## Homo sapiens HMGA1, High mobility group protein HMG-I/HMG-Y (entries 1 to 256 of 1284)

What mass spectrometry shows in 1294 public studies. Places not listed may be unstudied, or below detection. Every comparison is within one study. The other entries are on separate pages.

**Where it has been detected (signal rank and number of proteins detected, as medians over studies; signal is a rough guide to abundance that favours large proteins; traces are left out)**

NBL-S cells; #15 of 3900 (1 study)
SK-MEL-147 cells; #34 of 8000 (1 study)
H460 cells; #34 of 6500 (1 study)
KCNR cells; #51 of 8700 (1 study)
B cells; #56 of 4400 (2 studies, 52 to 59)
trophectoderm-like cells; #84 of 8600 (1 study)
H441 cells; #79 of 7600 (3 studies, 13 to 220)
BLM cells; #81 of 7700 (1 study)
Calu-3 cells; #85 of 7400 (2 studies, 55 to 120)
NT2 cells; #78 of 6100 (2 studies, 71 to 85)
pluripotent stem cells; #76 of 5600 (1 study)
143B cells; #68 of 4500 (1 study)
OVCAR-8 cells; #81 of 6000 (3 studies, 44 to 510)
ES-2 cells; #83 of 4800 (1 study)
imBMEP-A cells; #71 of 3500 (1 study)
MAST109 cells; #120 of 8700 (1 study)
metastatic pancreatic ductal adenocarcinoma tumor; #110 of 7000 (1 study)
neurons; #100 of 5800 (1 study)
endothelial colony forming cells; #130 of 8300 (1 study)
hematopoietic stem cells; #83 of 3500 (1 study)
embryonic stem cells; #120 of 7100 (6 studies, 38 to 2500)
gastric cancer cell lines; #120 of 7500 (1 study)
Panc 10.05 cells; #110 of 5500 (1 study)
NLF cells; #87 of 3600 (1 study)
melanoma tumor; #78 of 2700 (1 study)
HD-MB03 cells; #100 of 4300 (2 studies, 76 to 130)
OMM2.3 cells; #90 of 3300 (1 study)
telencephalic organoids; #130 of 5900 (1 study)
A375R cells; #120 of 5600 (1 study)
kidney endothelial cells; #160 of 8500 (1 study)
MD55A3 cells; #160 of 7700 (1 study)
brain endothelial cells; #160 of 8500 (1 study)
kidney organoids; #110 of 3800 (2 studies, 58 to 170)
jejunal enteroids; #150 of 6700 (1 study)
umbilical vein endothelial cells; #120 of 4100 (6 studies, 51 to 390)
iPSC-derived cardiomyocyte differentiation culture; #120 of 4400 (1 study)
HSC-6 cells; #110 of 3200 (1 study)
colorectal cancer organoids; #150 of 6200 (3 studies, 59 to 1500)
mobilized peripheral blood CD34+ cells; #190 of 8300 (1 study)
iPSC-derived cardiac cells; #180 of 6800 (1 study)
retina; #140 of 4100 (2 studies, 57 to 220)
blastocyst; #170 of 5800 (1 study)
Mast97 cells; #220 of 8700 (1 study)
blood outgrowth endothelial cells; #220 of 8300 (1 study)
amniotic fluid cells; #130 of 2700 (1 study)
PANC-1 and stellate cell co-culture; #120 of 2200 (1 study)
leukemic stem/progenitor cells; #220 of 7800 (1 study)
lung microvascular endothelial cells; #170 of 4600 (1 study)
menstrual blood-derived mesenchymal stem cells; #91 of 1300 (1 study)
lung endothelial cells; #240 of 8500 (1 study)
tonsil; #180 of 5000 (1 study)
THP-1 macrophages; #180 of 4800 (9 studies, middle half 110 to 250)
DKFZ-BT40 cells; #210 of 5600 (1 study)
chorionic villus; #73 of 680 (1 study)
HSMM-C3 cells; #180 of 4100 (1 study)
H1688 cells; #130 of 2200 (1 study)
SK-MEL-2 cells; #230 of 6600 (1 study)
cardiac endothelial cells; #260 of 8400 (1 study)
JHOC-5 cells; #240 of 6900 (2 studies, 170 to 300)
OE33 cells; #200 of 4600 (2 studies, 11 to 380)
ME-1 cells; #220 of 5800 (1 study)
spleen; #170 of 3200 (1 study)
stem cell-derived islets; #210 of 4700 (1 study)
LPS141 cells; #250 of 6600 (1 study)
KG-1 cells; #240 of 6000 (1 study)
liver endothelial cells; #290 of 8400 (1 study)
IMR-32 cells; #180 of 3200 (1 study)
THP-1 cells (Homo sapiens with Mycobacterium marinum); #170 of 3100 (1 study)
double-positive cells; #240 of 5800 (1 study)
NUGC cells; #150 of 2200 (1 study)
A549-ACE2 cells (Homo sapiens with Severe acute respiratory syndrome-related coronavirus); #240 of 5700 (1 study)
Calu-3 cells (Homo sapiens with Severe acute respiratory syndrome coronavirus 2); #280 of 7400 (4 studies, 48 to 890)
EBC-1 cells; #240 of 5000 (2 studies, 41 to 440)
T-ALL cells; #240 of 4800 (2 studies, 61 to 410)
brainstem organoids; #190 of 3000 (1 study)
aortic smooth muscle cells; #250 of 5300 (1 study)
SiHa cells (Homo sapiens with Human papillomavirus type 16); #220 of 3900 (1 study)
Flp-In T-REx 293 cells; #320 of 8300 (1 study)
neural progenitor cells; #290 of 6500 (4 studies, 67 to 990)
K562 cells; #280 of 5900 (24 studies, middle half 170 to 790)
CD4+ T cells; #260 of 5200 (4 studies, 100 to 1000)
HT-1080 cells; #260 of 5000 (5 studies, 160 to 1600)
naive B cells; #210 of 3300 (2 studies, 64 to 360)
HT-29 cells; #320 of 7100 (6 studies, 180 to 1500)
A1847 cells; #250 of 4400 (1 study)
PLB-985 cells; #290 of 5900 (1 study)
SNU-C5 cells (Homo sapiens with Escherichia coli); #360 of 9100 (1 study)
EOL-1 cells; #290 of 5900 (1 study)
SU.86.86 cells; #350 of 7900 (1 study)
HUVEC; #310 of 6000 (7 studies, 71 to 910)
glioma stem cells; #340 of 7000 (3 studies, 210 to 390)
CuFi-5 cells; #240 of 3700 (1 study)
H9 embryonic stem cells; #270 of 4600 (1 study)
induced pluripotent stem cells; #340 of 7300 (18 studies, middle half 160 to 790)
intermediate monocytes; #260 of 4100 (1 study)
NCI-H2030 cells; #300 of 5600 (2 studies, 180 to 430)
inner foreskin; #98 of 580 (1 study)
CD8+ T cells; #200 of 2400 (2 studies, 140 to 260)
MKN cells; #190 of 2200 (1 study)
A431 cells; #330 of 6200 (4 studies, 37 to 1100)
SNU-C5 cells; #370 of 8000 (1 study)
alveolar type 2 epithelial cells; #210 of 2600 (1 study)
MDA-MB-231-LM2 cells; #310 of 5600 (1 study)
SUIT-2.028 cells; #180 of 1700 (1 study)
pericytes (Homo sapiens with Severe acute respiratory syndrome coronavirus 2); #340 of 6500 (1 study)
peripheral blood mononuclear cells; #330 of 5900 (5 studies, 240 to 1300)
HEL cells; #320 of 5500 (1 study)
RS4;11 cells; #340 of 5800 (1 study)
PL-21 cells; #330 of 5700 (1 study)
dermal lymphatic endothelial cells; #300 of 4600 (1 study)
SD-1 cells; #340 of 5700 (1 study)
pericytes (Homo sapiens with Human immunodeficiency virus 1 with Severe acute respiratory syndrome coronavirus 2); #370 of 6500 (1 study)
astrocytes (Homo sapiens with Severe acute respiratory syndrome coronavirus 2); #340 of 5600 (1 study)
BeWo b30 cells; #290 of 4000 (1 study)
colon cancer cells; #360 of 6100 (1 study)
astrocytes (Homo sapiens with Human immunodeficiency virus 1 with Severe acute respiratory syndrome coronavirus 2); #340 of 5600 (1 study)
SKM-1 cells; #360 of 6000 (1 study)
LM2 cells; #400 of 7400 (1 study)
ECRF24 cells; #270 of 3300 (1 study)
QH cells; #280 of 3500 (1 study)
HUVEC-CS cells; #370 of 5900 (1 study)
THP-1 cells; #320 of 4600 (18 studies, middle half 160 to 480)
ACH-3P cells; #240 of 2600 (1 study)
HEL92.1.7 cells; #370 of 5800 (1 study)
MDA-MB-231 cells; #310 of 4100 (40 studies, middle half 140 to 630)
HGEK-16 gingival keratinocytes (Homo sapiens with Aggregatibacter actinomycetemcomitans); #280 of 3300 (1 study)
iPS cells; #280 of 3400 (5 studies, 45 to 370)
THP-1 cells (Homo sapiens with Semliki Forest virus); #340 of 4900 (1 study)
SK-HEP-1 cells; #290 of 3600 (1 study)
BEAS-2B cells; #250 of 2500 (1 study)
pancreatic ductal adenocarcinoma cells; #190 of 1400 (1 study)
outer foreskin; #120 of 600 (1 study)
JSQ-3 cells; #280 of 3300 (1 study)
chronic lymphocytic leukemia cells; #320 of 4000 (2 studies, 140 to 490)
H1299 cells; #430 of 7300 (3 studies, 240 to 1100)
liver sinusoidal endothelial cells; #410 of 6800 (1 study)
HPAF-II cells; #310 of 3800 (2 studies, 190 to 430)
induced neurons; #420 of 6700 (4 studies, 380 to 700)
HCT116 cells; #360 of 5100 (34 studies, middle half 210 to 470)
SEM cells; #460 of 8100 (1 study)
iPSC-derived neurons; #420 of 6800 (6 studies, 11 to 1300)
AGS cells; #370 of 5300 (3 studies, 210 to 730)
Burkitt lymphoma tumor; #360 of 4900 (1 study)
Mono-Mac-6 cells; #400 of 6000 (1 study)
dermal microvascular endothelial cells; #420 of 6700 (2 studies, 190 to 650)
colon organoids; #360 of 4800 (2 studies, 280 to 440)
prostate cancer cells; #440 of 7100 (3 studies, 290 to 1900)
epidermal keratinocytes; #280 of 2900 (3 studies, 240 to 730)
A2780 cells; #410 of 6100 (4 studies, 200 to 780)
ChiPS4 cells; #320 of 3900 (1 study)
colorectal adenoma; #380 of 5200 (2 studies, 250 to 500)
EA.hy926 cells; #470 of 7900 (2 studies, 73 to 860)
conventional CD4+ T cells; #290 of 3000 (1 study)
UT-7 cells; #410 of 5900 (1 study)
HGEK-16 gingival keratinocytes; #300 of 3100 (1 study)
hCMEC/D3 cells; #400 of 5500 (2 studies, 130 to 660)
C3A cells; #320 of 3400 (1 study)
OKF6/TERT1 cells; #350 of 4100 (1 study)
SKOV3-IP1 cells; #430 of 6300 (1 study)
OMM2.5 cells; #310 of 3400 (1 study)
ERα-CALUX cells; #380 of 4700 (1 study)
RMG-1 cells; #280 of 2500 (1 study)
oral squamous cell carcinoma; #370 of 4600 (1 study)
RKO cells; #400 of 5200 (9 studies, middle half 180 to 820)
LS174T cells; #380 of 4700 (2 studies, 190 to 570)
CaOV3 cells; #390 of 5000 (1 study)
HGEK-16 gingival keratinocytes (Homo sapiens with Aggregatibacter aphrophilus); #320 of 3300 (1 study)
QBI-293 cells; #460 of 7000 (1 study)
proximal tubular epithelial cells; #450 of 6400 (1 study)
SIG-M5 cells; #430 of 5800 (1 study)
microglia; #480 of 7200 (1 study)
AML blasts; #430 of 5800 (2 studies, 280 to 570)
BxPC-3 cells; #330 of 3300 (3 studies, 280 to 340)
fibroblasts (Homo sapiens with Human betaherpesvirus 5); #480 of 6900 (1 study)
HCCLM3 cells; #450 of 5800 (1 study)
CD3+ T cells; #330 of 3100 (1 study)
KG-1a cells; #460 of 6000 (1 study)
BJ-5ta cells; #480 of 6400 (1 study)
Panc-1 cells; #440 of 5300 (9 studies, middle half 320 to 500)
iPSC-derived midbrain progenitor cells; #490 of 6700 (1 study)
LS180 cells; #630 of 11000 (1 study)
intracellular in epithelial cells (Pseudomonas aeruginosa with Homo sapiens); #400 of 4200 (1 study)
2102Ep cells; #350 of 3200 (1 study)
PSN1 cells; #590 of 8900 (1 study)
H226 cells; #350 of 3100 (1 study)
OVCAR-3 cells; #540 of 7300 (3 studies, 180 to 3100)
iPSC-derived cardioids; #430 of 4600 (1 study)
HCA2 fibroblasts; #280 of 2000 (1 study)
MM6 cells; #490 of 5900 (1 study)
stratum corneum; #380 of 3500 (1 study)
HGEK-16 gingival keratinocytes (Homo sapiens with Aggregatibacter aphrophilus with Aggregatibacter actinomycetemcomitans); #380 of 3300 (1 study)
HMC3 cells; #590 of 8100 (2 studies, 220 to 950)
AsPC-1 cells; #410 of 4000 (3 studies, 110 to 510)
lung adenocarcinoma cells; #560 of 7100 (2 studies, 550 to 560)
LP-1 cells; #600 of 8100 (1 study)
HaCaT cells; #380 of 3200 (8 studies, middle half 280 to 640)
HMy2.C1R cells; #580 of 7700 (1 study)
CD34+ hematopoietic stem/progenitor cells; #550 of 7000 (1 study)
PC-3 cells; #540 of 6600 (8 studies, middle half 210 to 980)
diffuse intrinsic pontine glioma cells; #340 of 2600 (1 study)
myotubes; #460 of 4800 (1 study)
KM12 cells; #500 of 5500 (2 studies, 280 to 710)
A431/CCKBR cells; #400 of 3500 (1 study)
U-937 cells; #470 of 4900 (7 studies, 120 to 1100)
MRC-5 cells (Homo sapiens with Simian adenovirus Y25 with Severe acute respiratory syndrome coronavirus 2); #520 of 5900 (1 study)
trophectoderm stem cells; #370 of 3000 (1 study)
SK-N-BE(2)-C cells; #460 of 4700 (1 study)
PL45 cells; #340 of 2500 (1 study)
hESC-derived organoids; #570 of 7200 (1 study)
pericytes; #550 of 6500 (1 study)
iPSC-derived astrocytes; #570 of 6800 (3 studies, 53 to 1100)
iPSC-derived dopaminergic neurons; #640 of 8800 (1 study)
HCT-15 cells; #530 of 5900 (2 studies, 510 to 550)
testicular peritubular cells; #350 of 2600 (2 studies, 290 to 400)
JeKo-1 cells; #520 of 5500 (1 study)
3D bone model; #400 of 3300 (1 study)
neural stem cell spheroids; #360 of 2600 (1 study)
SET-2 cells; #540 of 5900 (1 study)
OCI-AML5 cells; #540 of 5900 (1 study)
OPM-2 cells; #640 of 8100 (1 study)
MSTO-211H spheroids; #140 of 360 (1 study)
HEK293 Flp-In cells; #660 of 8400 (1 study)
regulatory T cells; #400 of 3100 (1 study)
DKFZ-BT66 cells; #540 of 5700 (1 study)
ML-2 cells; #550 of 5800 (1 study)
ovarian carcinoma; #480 of 4400 (1 study)
A375 cells; #550 of 5800 (13 studies, middle half 180 to 1300)
HFE cells; #300 of 1700 (1 study)
CFPAC-1 cells; #340 of 2200 (2 studies, 180 to 510)
enteroids; #590 of 6300 (1 study)
liver metastasis; #630 of 7000 (1 study)
HL-60 cells; #550 of 5400 (5 studies, 400 to 1500)
WPMY-1 cells; #420 of 3100 (1 study)
MIA PaCa-2 cells; #550 of 5100 (13 studies, middle half 320 to 990)
Caki-2 cells; #350 of 2100 (2 studies, 320 to 380)
HK-2 cells; #520 of 4600 (2 studies, 90 to 950)
MKN45 cells; #380 of 2400 (1 study)
SK-OV-3 cells; #450 of 3400 (6 studies, 200 to 2300)
HFF-1 cells (Homo sapiens with Monkeypox virus); #420 of 3000 (1 study)
SK-N-SH cells; #440 of 3300 (1 study)
neural stem cells; #720 of 8400 (2 studies, 540 to 900)
Jurkat cells; #590 of 5600 (19 studies, middle half 430 to 1300)
SCC-25 cells; #450 of 3300 (1 study)
skeletal muscle interstitial fluid; #150 of 380 (1 study)
NUGC-4 cells; #380 of 2300 (1 study)
MOLM-13 cells; #600 of 5800 (3 studies, 380 to 810)
head and neck squamous cell carcinoma tumor; #770 of 9200 (1 study)
A549 cells (Homo sapiens with Influenza A virus); #670 of 7100 (4 studies, 220 to 1500)
peripheral blood leukocytes; #510 of 4100 (1 study)
Flp-In 293 cells; #700 of 7700 (1 study)
nasal epithelium ALI culture (Homo sapiens with Severe acute respiratory syndrome coronavirus 2); #530 of 4300 (1 study)
lung; #530 of 4200 (6 studies, 320 to 2000)
Caki-1 cells; #390 of 2300 (2 studies, 190 to 590)
glioblastoma stem cells; #440 of 2900 (2 studies, 220 to 660)
SK-N-SH cells (Homo sapiens with West Nile virus); #470 of 3200 (1 study)
HaCaT cells (Homo sapiens with Human alphaherpesvirus 1); #630 of 5800 (1 study)